Proteins in mitochondria isolated from cultured human podocytes [1-228 of 4106]

Mitochondria were isolated with a commercial kit from cultured human podocytes, the kidney glomerular cells whose foot processes form part of the filtration barrier. The cells had been incubated with fructose for different lengths of time, and all conditions are pooled here to describe what the mitochondrial preparation contains. Fructose is metabolised mainly through fructokinase and bypasses the main regulatory step of glycolysis; excess fructose has been linked to kidney injury.

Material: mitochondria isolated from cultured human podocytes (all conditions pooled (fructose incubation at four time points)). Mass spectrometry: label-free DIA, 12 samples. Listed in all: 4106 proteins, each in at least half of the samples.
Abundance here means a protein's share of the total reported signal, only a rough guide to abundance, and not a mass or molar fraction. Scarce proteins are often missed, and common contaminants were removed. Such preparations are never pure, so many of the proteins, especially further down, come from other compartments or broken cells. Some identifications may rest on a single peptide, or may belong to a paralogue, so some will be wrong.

1. Actin, cytoplasmic 1 (ACTB/ACTG1)	1.4%, usual location: cytoplasm and cytoskeleton
2. ATP synthase F(1) complex subunit alpha, mitochondrial (ATP5F1A)	1.2%, usual location: mitochondrion and cell membrane
3. ADP/ATP translocase 2 (SLC25A5/SLC25A6)	0.93%, usual location: mitochondrion and membrane
4. 60 kDa heat shock protein, mitochondrial (HSPD1)	0.93%, usual location: mitochondrion
5. ATP synthase F(1) complex subunit beta, mitochondrial (ATP5F1B)	0.82%, usual location: mitochondrion
6. Prohibitin 1 (PHB1)	0.73%, usual location: mitochondrion and nucleus
7. Non-selective voltage-gated ion channel VDAC1 (VDAC1)	0.72%, usual location: mitochondrion and cell membrane
8. Cytochrome c oxidase subunit 4 isoform 1, mitochondrial (COX4I1)	0.7%, usual location: mitochondrion
9. 10 kDa heat shock protein, mitochondrial (HSPE1)	0.68%, usual location: mitochondrion
10. Solute carrier family 25 member 3 (SLC25A3)	0.65%, usual location: mitochondrion
11. Malate dehydrogenase, mitochondrial (MDH2)	0.64%, usual location: mitochondrion
12. Stress-70 protein, mitochondrial (HSPA9)	0.6%, usual location: mitochondrion and nucleus
13. Non-selective voltage-gated ion channel VDAC2 (VDAC2)	0.55%, usual location: mitochondrion and membrane
14. Dihydrolipoyllysine-residue succinyltransferase component of 2-oxoglutarate dehydrogenase complex, mitochondrial (DLST)	0.52%, usual location: mitochondrion and nucleus
15. Citrate synthase, mitochondrial (CS)	0.52%, usual location: mitochondrion
16. Glutaminase kidney isoform, mitochondrial (GLS)	0.52%, usual location: mitochondrion and cytoplasm
17. NADPH:adrenodoxin oxidoreductase, mitochondrial (FDXR)	0.52%, usual location: mitochondrion
18. Vimentin (VIM)	0.51%, usual location: cytoplasm and cytoskeleton
19. Complement component 1 Q subcomponent-binding protein, mitochondrial (C1QBP)	0.51%, usual location: mitochondrion and nucleus
20. Very long-chain specific acyl-CoA dehydrogenase, mitochondrial (ACADVL)	0.5%, usual location: mitochondrion
21. Thioredoxin-dependent peroxide reductase, mitochondrial (PRDX3)	0.45%, usual location: mitochondrion and cytoplasm
22. Cytochrome c oxidase subunit 2 (MT-CO2)	0.45%, usual location: mitochondrion
23. Prohibitin-2 (PHB2)	0.43%, usual location: mitochondrion and cytoplasm
24. HLA class I histocompatibility antigen, A alpha chain (HLA-A)	0.42%, usual location: cell membrane and endoplasmic reticulum
25. Integrin beta-1 (ITGB1)	0.41%, usual location: cell membrane and cell projection
26. ATP synthase peripheral stalk subunit OSCP, mitochondrial (ATP5PO)	0.4%, usual location: mitochondrion
27. Glutamate dehydrogenase 1, mitochondrial (GLUD1/GLUD2)	0.38%, usual location: mitochondrion and endoplasmic reticulum
28. Elongation factor Tu, mitochondrial (TUFM)	0.38%, usual location: mitochondrion
29. Leucine-rich PPR motif-containing protein, mitochondrial (LRPPRC)	0.37%, usual location: mitochondrion and nucleus
30. Basigin (BSG)	0.36%, usual location: melanosome and cell membrane
31. Cytochrome c oxidase subunit 5B, mitochondrial (COX5B)	0.36%, usual location: mitochondrion
32. Serine hydroxymethyltransferase, mitochondrial (SHMT2)	0.34%, usual location: mitochondrion and cytoplasm
33. ATP synthase F(0) complex subunit e, mitochondrial (ATP5ME)	0.34%, usual location: mitochondrion
34. ATP synthase peripheral stalk subunit d, mitochondrial (ATP5PD)	0.34%, usual location: mitochondrion
35. Guanine nucleotide-binding protein G(I)/G(S)/G(O) subunit gamma-12 (GNG12)	0.33%, usual location: cell membrane
36. Leucine-rich repeat-containing protein 59 (LRRC59)	0.32%, usual location: microsome membrane and endoplasmic reticulum
37. Superoxide dismutase [Mn], mitochondrial (SOD2)	0.31%, usual location: mitochondrion
38. Adenylate kinase 2, mitochondrial (AK2)	0.31%, usual location: mitochondrion
39. 3-hydroxyacyl-CoA dehydrogenase type-2 (HSD17B10)	0.31%, usual location: mitochondrion
40. Large ribosomal subunit protein bL12m (MRPL12)	0.31%, usual location: mitochondrion
41. Mitochondrial adenyl nucleotide antiporter SLC25A24 (SLC25A24)	0.31%, usual location: mitochondrion
42. ATP synthase F(0) complex subunit f, mitochondrial (ATP5MF)	0.3%, usual location: mitochondrion
43. ATP synthase F(0) complex subunit g, mitochondrial (ATP5MG)	0.3%, usual location: mitochondrion
44. Protein FAM162A (FAM162A)	0.3%, usual location: mitochondrion
45. ATP synthase F(1) complex subunit delta, mitochondrial (ATP5F1D)	0.29%, usual location: mitochondrion
46. Integrin alpha-3 (ITGA3)	0.29%, usual location: cell membrane and cell projection
47. ATP synthase F(1) complex subunit gamma, mitochondrial (ATP5F1C)	0.29%, usual location: mitochondrion
48. CD44 antigen (CD44)	0.28%, usual location: cell membrane and cell projection
49. MICOS complex subunit MIC60 (IMMT)	0.28%, usual location: mitochondrion
50. Cytochrome c oxidase subunit 6C (COX6C)	0.27%, usual location: mitochondrion
51. Isocitrate dehydrogenase [NADP], mitochondrial (IDH2)	0.27%, usual location: mitochondrion
52. Reticulon-4 (RTN4)	0.27%, usual location: endoplasmic reticulum and cell membrane
53. Actin, alpha cardiac muscle 1 (ACTC1/ACTA1)	0.26%, usual location: cytoplasm and cytoskeleton
54. Cytochrome c oxidase subunit NDUFA4 (NDUFA4)	0.26%, usual location: mitochondrion
55. Trifunctional enzyme subunit beta, mitochondrial (HADHB)	0.26%, usual location: mitochondrion and endoplasmic reticulum
56. Calponin-1 (CNN1)	0.26%
57. Cytochrome b-c1 complex subunit 1, mitochondrial (UQCRC1)	0.25%, usual location: mitochondrion
58. Single-stranded DNA-binding protein, mitochondrial (SSBP1)	0.25%, usual location: mitochondrion
59. Peptidyl-prolyl cis-trans isomerase B (PPIB)	0.25%, usual location: virion and endoplasmic reticulum
60. ATP synthase peripheral stalk subunit b, mitochondrial (ATP5PB)	0.25%, usual location: mitochondrion
61. NADH dehydrogenase [ubiquinone] 1 beta subcomplex subunit 11, mitochondrial (NDUFB11)	0.25%, usual location: mitochondrion
62. Histone H1.5 (H1-5)	0.25%, usual location: nucleus and chromosome
63. Cytochrome c (CYCS)	0.24%, usual location: mitochondrion
64. Cytochrome c oxidase subunit 5A, mitochondrial (COX5A)	0.24%, usual location: mitochondrion
65. Acetyl-CoA acetyltransferase, mitochondrial (ACAT1)	0.24%, usual location: mitochondrion
66. Calnexin (CANX)	0.24%, usual location: endoplasmic reticulum and mitochondrion
67. Endoplasmic reticulum chaperone BiP (HSPA5)	0.24%, usual location: endoplasmic reticulum and melanosome
68. Protein disulfide-isomerase (P4HB)	0.24%, usual location: endoplasmic reticulum and melanosome
69. Protein SCO1 homolog, mitochondrial (SCO1)	0.24%, usual location: mitochondrion
70. ATPase family AAA domain-containing protein 3A (ATAD3A)	0.24%, usual location: mitochondrion
71. Electron transfer flavoprotein subunit alpha, mitochondrial (ETFA)	0.24%, usual location: mitochondrion
72. SRA stem-loop-interacting RNA-binding protein, mitochondrial (SLIRP)	0.23%, usual location: mitochondrion and nucleus
73. Delta-1-pyrroline-5-carboxylate synthase (ALDH18A1)	0.22%, usual location: mitochondrion
74. Keratin, type I cytoskeletal 18 (KRT18)	0.22%, usual location: nucleus and cytoplasm
75. Adenylate kinase 4, mitochondrial (AK4)	0.22%, usual location: mitochondrion
76. Cytochrome c1, heme protein, mitochondrial (CYC1)	0.22%, usual location: mitochondrion
77. Mitochondrial import receptor subunit TOM5 homolog (TOMM5)	0.21%, usual location: mitochondrion
78. Succinate dehydrogenase [ubiquinone] flavoprotein subunit, mitochondrial (SDHA)	0.21%, usual location: mitochondrion
79. GTP:AMP phosphotransferase AK3, mitochondrial (AK3)	0.21%, usual location: mitochondrion
80. Cytochrome b-c1 complex subunit Rieske, mitochondrial (UQCRFS1/UQCRFS1P1)	0.2%, usual location: mitochondrion
81. Caveolin-1 (CAV1)	0.2%, usual location: Golgi and cell membrane
82. Guanine nucleotide-binding protein G(i) subunit alpha-2 (GNAI2)	0.2%, usual location: cytoplasm and cytoskeleton
83. Keratin, type II cytoskeletal 8 (KRT8)	0.19%, usual location: cytoplasm and nucleus
84. Intercellular adhesion molecule 1 (ICAM1)	0.19%, usual location: membrane
85. Sodium/potassium-transporting ATPase subunit alpha-1 (ATP1A1)	0.19%, usual location: cell membrane and basolateral cell membrane
86. Cytochrome c oxidase subunit 7A2, mitochondrial (COX7A2)	0.19%, usual location: mitochondrion
87. 3-ketoacyl-CoA thiolase, mitochondrial (ACAA2)	0.19%, usual location: mitochondrion
88. Trifunctional enzyme subunit alpha, mitochondrial (HADHA)	0.19%, usual location: mitochondrion
89. Electron transfer flavoprotein subunit beta (ETFB)	0.19%, usual location: mitochondrion
90. Myosin-9 (MYH9)	0.18%, usual location: cytoplasm and cytoskeleton
91. NADH dehydrogenase [ubiquinone] 1 beta subcomplex subunit 10 (NDUFB10)	0.18%, usual location: mitochondrion
92. Cytochrome b-c1 complex subunit 8 (UQCRQ)	0.18%, usual location: mitochondrion
93. Calmodulin-1 (CALM1/CALM2/CALM3)	0.18%, usual location: cytoplasm and cytoskeleton
94. Cell surface glycoprotein MUC18 (MCAM)	0.18%, usual location: membrane
95. Succinate dehydrogenase [ubiquinone] iron-sulfur subunit, mitochondrial (SDHB)	0.18%, usual location: mitochondrion
96. Aspartate aminotransferase, mitochondrial (GOT2)	0.18%, usual location: mitochondrion and cell membrane
97. Acyl-coenzyme A thioesterase 13 (ACOT13)	0.17%, usual location: cytoplasm and cytosol
98. Peptidyl-prolyl cis-trans isomerase F, mitochondrial (PPIF)	0.17%, usual location: mitochondrion
99. Stomatin-like protein 2, mitochondrial (STOML2)	0.17%, usual location: cell membrane and mitochondrion
100. Elongation factor 1-alpha 1 (EEF1A1/EEF1A1P5)	0.17%, usual location: cytoplasm and nucleus
101. Voltage-gated monoatomic cation channel TMEM109 (TMEM109)	0.17%, usual location: nucleus and endoplasmic reticulum
102. Cytochrome c oxidase subunit 6B1 (COX6B1)	0.16%, usual location: mitochondrion
103. ATP synthase F(1) complex subunit epsilon, mitochondrial (ATP5F1E/ATP5F1EP2)	0.16%, usual location: mitochondrion
104. Dihydrolipoyllysine-residue acetyltransferase component of pyruvate dehydrogenase complex, mitochondrial (DLAT)	0.16%, usual location: mitochondrion
105. Transcription factor A, mitochondrial (TFAM)	0.16%, usual location: mitochondrion
106. Mitochondrial import inner membrane translocase subunit Tim13 (TIMM13)	0.16%, usual location: mitochondrion
107. Translocon-associated protein subunit alpha (SSR1)	0.16%, usual location: endoplasmic reticulum
108. CD166 antigen (ALCAM)	0.16%, usual location: cell membrane and cell projection
109. Neutral alpha-glucosidase AB (GANAB)	0.16%, usual location: endoplasmic reticulum and Golgi
110. MICOS complex subunit MIC19 (CHCHD3)	0.16%, usual location: mitochondrion and cytoplasm
111. Solute carrier family 2, facilitated glucose transporter member 1 (SLC2A1)	0.15%, usual location: cell membrane and melanosome
112. NADH dehydrogenase [ubiquinone] 1 alpha subcomplex subunit 13 (NDUFA13)	0.15%, usual location: mitochondrion and nucleus
113. Peroxiredoxin-5, mitochondrial (PRDX5)	0.15%, usual location: mitochondrion and cytoplasm
114. Enoyl-CoA hydratase, mitochondrial (ECHS1)	0.15%, usual location: mitochondrion
115. Heat shock protein 75 kDa, mitochondrial (TRAP1)	0.15%, usual location: mitochondrion
116. Proteolipid protein 2 (PLP2)	0.15%, usual location: membrane
117. NAD-dependent malic enzyme, mitochondrial (ME2)	0.15%, usual location: mitochondrion
118. CD59 glycoprotein (CD59)	0.15%, usual location: cell membrane and secreted
119. Apoptosis-inducing factor 1, mitochondrial (AIFM1)	0.15%, usual location: mitochondrion and cytoplasm
120. Pyruvate dehydrogenase E1 component subunit beta, mitochondrial (PDHB)	0.15%, usual location: mitochondrion
121. Non-selective voltage-gated ion channel VDAC3 (VDAC3)	0.15%, usual location: mitochondrion and membrane
122. Dihydrolipoyl dehydrogenase, mitochondrial (DLD)	0.15%, usual location: mitochondrion and nucleus
123. Hydroxyacyl-coenzyme A dehydrogenase, mitochondrial (HADH)	0.15%, usual location: mitochondrion
124. Prelamin-A/C (LMNA)	0.14%, usual location: nucleus and nucleoplasm
125. Thy-1 membrane glycoprotein (THY1)	0.14%, usual location: cell membrane
126. Protein disulfide-isomerase A3 (PDIA3)	0.14%, usual location: endoplasmic reticulum and melanosome
127. Bifunctional 3'-phosphoadenosine 5'-phosphosulfate synthase 2 (PAPSS2)	0.14%
128. Hydroxysteroid dehydrogenase-like protein 2 (HSDL2)	0.14%, usual location: peroxisome and mitochondrion
129. Calreticulin (CALR)	0.14%, usual location: endoplasmic reticulum and cytoplasm
130. Dolichyl-diphosphooligosaccharide--protein glycosyltransferase 48 kDa subunit (DDOST)	0.14%, usual location: endoplasmic reticulum
131. Bifunctional methylenetetrahydrofolate dehydrogenase/cyclohydrolase, mitochondrial (MTHFD2/MTHFD2L)	0.14%, usual location: mitochondrion
132. Neutral cholesterol ester hydrolase 1 (NCEH1)	0.14%, usual location: cell membrane and microsome
133. Vesicle-associated membrane protein-associated protein A (VAPA)	0.14%, usual location: endoplasmic reticulum and cell membrane
134. NADH dehydrogenase [ubiquinone] 1 subunit C2 (NDUFC2)	0.14%, usual location: mitochondrion
135. Unconventional myosin-Ic (MYO1C)	0.14%, usual location: cytoplasm and nucleus
136. Ras-related protein Rab-1B (RAB1B/RAB1C)	0.13%, usual location: cytoplasm and membrane
137. HLA class I histocompatibility antigen, B alpha chain (HLA-B)	0.13%, usual location: cell membrane and endoplasmic reticulum
138. NADH dehydrogenase [ubiquinone] flavoprotein 2, mitochondrial (NDUFV2)	0.13%, usual location: mitochondrion
139. Histone H2B type 1-J (H2BC11/H2BC17/H2BC3/…)	0.13%, usual location: nucleus and chromosome
140. Large ribosomal subunit protein bL17m (MRPL17)	0.13%, usual location: mitochondrion
141. Large ribosomal subunit protein eL6 (RPL6)	0.13%, usual location: cytoplasm and cytosol
142. Ras-related C3 botulinum toxin substrate 2 (RAC2/RAC3/RAC1)	0.13%, usual location: cytoplasm
143. Dolichyl-diphosphooligosaccharide--protein glycosyltransferase subunit 1 (RPN1)	0.13%, usual location: endoplasmic reticulum and melanosome
144. ATP synthase F(0) complex subunit j, mitochondrial (ATP5MJ)	0.12%, usual location: mitochondrion
145. Heterogeneous nuclear ribonucleoprotein A1 (HNRNPA1)	0.12%, usual location: nucleus and cytoplasm
146. Endoplasmin (HSP90B1)	0.12%, usual location: endoplasmic reticulum and sarcoplasmic reticulum lumen
147. Mitochondrial carrier homolog 2 (MTCH2)	0.12%, usual location: mitochondrion
148. NADH dehydrogenase [ubiquinone] 1 alpha subcomplex subunit 5 (NDUFA5)	0.12%, usual location: mitochondrion
149. Fumarate hydratase, mitochondrial (FH)	0.12%, usual location: mitochondrion and cytoplasm
150. OCIA domain-containing protein 1 (OCIAD1)	0.12%, usual location: endosome
151. Myosin light polypeptide 6 (MYL6)	0.12%
152. Cytochrome c oxidase assembly factor 3 homolog, mitochondrial (COA3)	0.12%, usual location: mitochondrion
153. Neuroblast differentiation-associated protein AHNAK (AHNAK)	0.12%, usual location: nucleus
154. Vesicle-trafficking protein SEC22b (SEC22B)	0.12%, usual location: endoplasmic reticulum and Golgi
155. GrpE protein homolog 1, mitochondrial (GRPEL1)	0.12%, usual location: mitochondrion
156. Cytochrome b-c1 complex subunit 2, mitochondrial (UQCRC2)	0.12%, usual location: mitochondrion
157. Putative HLA class I histocompatibility antigen, alpha chain H (HLA-H/HLA-A/HLA-C/…)	0.11%, usual location: cell membrane
158. Spectrin beta chain, non-erythrocytic 1 (SPTBN1)	0.11%, usual location: cytoplasm and cytoskeleton
159. Plasminogen receptor (KT) (PLGRKT)	0.11%, usual location: cell membrane
160. Large ribosomal subunit protein mL45 (MRPL45)	0.11%, usual location: mitochondrion
161. Protein ERGIC-53 (LMAN1)	0.11%, usual location: endoplasmic reticulum and Golgi
162. Ras-related protein Rab-7a (RAB7A)	0.11%, usual location: cytoplasmic vesicle and phagosome membrane
163. Heat shock cognate 71 kDa protein (HSPA8/HSPA2)	0.11%, usual location: cytoplasm and melanosome
164. Tubulin beta-4A chain (TUBB4A/TUBB/TUBB4B)	0.11%, usual location: cytoplasm and cytoskeleton
165. Enoyl-CoA delta isomerase 1, mitochondrial (ECI1)	0.11%, usual location: mitochondrion
166. NADH dehydrogenase [ubiquinone] 1 alpha subcomplex subunit 8 (NDUFA8)	0.11%, usual location: mitochondrion
167. ATPase family AAA domain-containing protein 3B (ATAD3B)	0.11%, usual location: mitochondrion
168. Mitochondrial inner membrane m-AAA protease component AFG3L2 (AFG3L2)	0.11%, usual location: mitochondrion
169. CD70 antigen (CD70)	0.11%, usual location: cell membrane
170. Myosin regulatory light chain 12B (MYL12B/MYL12A)	0.11%
171. Mitochondrial import receptor subunit TOM6 homolog (TOMM6)	0.11%, usual location: mitochondrion
172. Serine/threonine-protein phosphatase PGAM5, mitochondrial (PGAM5)	0.11%, usual location: mitochondrion
173. Lon protease homolog, mitochondrial (LONP1)	0.11%, usual location: mitochondrion
174. Sorting and assembly machinery component 50 homolog (SAMM50)	0.1%, usual location: mitochondrion and cytoplasm
175. Ras-related protein Rab-11A (RAB11A/RAB11B)	0.1%, usual location: cell membrane and endosome membrane
176. Heat shock protein beta-1 (HSPB1)	0.1%, usual location: cytoplasm and nucleus
177. Aldehyde dehydrogenase X, mitochondrial (ALDH1B1)	0.1%, usual location: mitochondrion
178. Catenin beta-1 (CTNNB1)	0.1%, usual location: cytoplasm and nucleus
179. Electrogenic aspartate/glutamate antiporter SLC25A13, mitochondrial (SLC25A13)	0.1%, usual location: mitochondrion
180. Lysosome-associated membrane glycoprotein 1 (LAMP1)	0.1%, usual location: lysosome and endosome membrane
181. Keratin, type II cytoskeletal 7 (KRT7)	0.1%, usual location: cytoplasm
182. Mitochondrial import receptor subunit TOM20 homolog (TOMM20)	0.1%, usual location: mitochondrion
183. Sideroflexin-1 (SFXN1)	0.099%, usual location: mitochondrion
184. Large ribosomal subunit protein mL38 (MRPL38)	0.098%, usual location: mitochondrion
185. Filamin-A (FLNA)	0.097%, usual location: cytoplasm and cell cortex
186. LIM domain and actin-binding protein 1 (LIMA1)	0.097%, usual location: cytoplasm and cell junction
187. Heterogeneous nuclear ribonucleoproteins C1/C2 (HNRNPC)	0.096%, usual location: nucleus
188. Tricarboxylate transport protein, mitochondrial (SLC25A1)	0.095%, usual location: mitochondrion
189. 2,4-dienoyl-CoA reductase [(3E)-enoyl-CoA-producing], mitochondrial (DECR1)	0.095%, usual location: mitochondrion
190. Persulfide dioxygenase ETHE1, mitochondrial (ETHE1)	0.095%, usual location: cytoplasm and nucleus
191. Mitochondrial import receptor subunit TOM22 homolog (TOMM22)	0.095%, usual location: mitochondrion
192. Radical S-adenosyl methionine domain-containing protein 1, mitochondrial (RSAD1)	0.095%, usual location: mitochondrion
193. Delta(3,5)-Delta(2,4)-dienoyl-CoA isomerase, mitochondrial (ECH1)	0.095%, usual location: mitochondrion and peroxisome
194. NAD(P) transhydrogenase, mitochondrial (NNT)	0.094%, usual location: mitochondrion
195. Glutamine amidotransferase-like class 1 domain-containing protein 3, mitochondrial (GATD3)	0.094%, usual location: mitochondrion
196. Cytochrome b-c1 complex subunit 7 (UQCRB)	0.094%, usual location: mitochondrion
197. Mitochondrial import receptor subunit TOM70 (TOMM70)	0.092%, usual location: mitochondrion
198. Large ribosomal subunit protein eL33 (RPL35A)	0.092%, usual location: cytoplasm
199. Holocytochrome c-type synthase (HCCS)	0.091%, usual location: mitochondrion and membrane
200. Ras-related protein Rab-10 (RAB10)	0.091%, usual location: cytoplasmic vesicle membrane and Golgi
201. Splicing factor, proline- and glutamine-rich (SFPQ)	0.091%, usual location: nucleus and cytoplasm
202. Protein lin-7 homolog C (LIN7C)	0.091%, usual location: cell membrane and basolateral cell membrane
203. Neutral amino acid transporter B(0) (SLC1A5)	0.09%, usual location: cell membrane and melanosome
204. Membrane-associated progesterone receptor component 2 (PGRMC2)	0.09%, usual location: membrane and nucleus
205. Serpin H1 (SERPINH1)	0.09%, usual location: endoplasmic reticulum
206. Endoplasmic reticulum resident protein 29 (ERP29)	0.089%, usual location: endoplasmic reticulum and melanosome
207. Presequence protease, mitochondrial (PITRM1)	0.089%, usual location: mitochondrion
208. NADH dehydrogenase [ubiquinone] 1 beta subcomplex subunit 8, mitochondrial (NDUFB8)	0.089%, usual location: mitochondrion
209. Multidrug resistance-associated protein 1 (ABCC1)	0.088%, usual location: cell membrane and basolateral cell membrane
210. Mitochondrial import inner membrane translocase subunit TIM50 (TIMM50)	0.087%, usual location: mitochondrion and nucleus
211. Sodium/potassium-transporting ATPase subunit beta-1 (ATP1B1)	0.087%, usual location: cell membrane and apical cell membrane
212. Large ribosomal subunit protein uL11 (RPL12)	0.087%, usual location: cytoplasm
213. Coronin-1C (CORO1C)	0.087%, usual location: cell membrane and cell projection
214. Tubulin alpha-3C chain (TUBA3C/TUBA3D/TUBA1B/…)	0.086%, usual location: cytoplasm and cytoskeleton
215. Heterogeneous nuclear ribonucleoprotein U (HNRNPU)	0.086%, usual location: nucleus and chromosome
216. Poliovirus receptor (PVR)	0.086%, usual location: cell membrane and secreted
217. Ras-related protein Rab-6A (RAB6A/RAB6C/RAB6B)	0.086%, usual location: Golgi and cytoplasmic vesicle
218. Large ribosomal subunit protein uL13m (MRPL13)	0.086%, usual location: mitochondrion
219. Acyl-coenzyme A thioesterase 9, mitochondrial (ACOT9)	0.086%, usual location: mitochondrion
220. Extended synaptotagmin-1 (ESYT1)	0.085%, usual location: endoplasmic reticulum and cell membrane
221. Large ribosomal subunit protein uL13 (RPL13A/RPL13AP3)	0.085%, usual location: cytoplasm
222. Small ribosomal subunit protein mS23 (MRPS23)	0.085%, usual location: mitochondrion
223. Core histone macro-H2A.1 (MACROH2A1)	0.085%, usual location: nucleus and chromosome
224. Large ribosomal subunit protein mL50 (MRPL50)	0.085%, usual location: mitochondrion
225. Neural cell adhesion molecule L1 (L1CAM)	0.084%, usual location: cell membrane and cell projection
226. Monofunctional C1-tetrahydrofolate synthase, mitochondrial (MTHFD1L)	0.084%, usual location: mitochondrion
227. Small ribosomal subunit protein mS34 (MRPS34)	0.083%, usual location: mitochondrion
228. NADH-cytochrome b5 reductase 3 (CYB5R3)	0.083%, usual location: endoplasmic reticulum and mitochondrion

Much of the top of the list is mitochondrial: ATP synthase subunits, the ADP/ATP translocase, the HSPD1–HSPE1 chaperonin, prohibitins, VDACs and TCA-cycle enzymes such as MDH2, citrate synthase and DLST. Cytoplasmic actin and vimentin also rank among the most abundant proteins, together with plasma-membrane proteins such as integrin beta-1 and basigin. This shows that the kit-based preparation is an enriched but crude fraction carrying cytoskeletal and membrane material. Values are each protein's share of the total signal, not absolute amounts.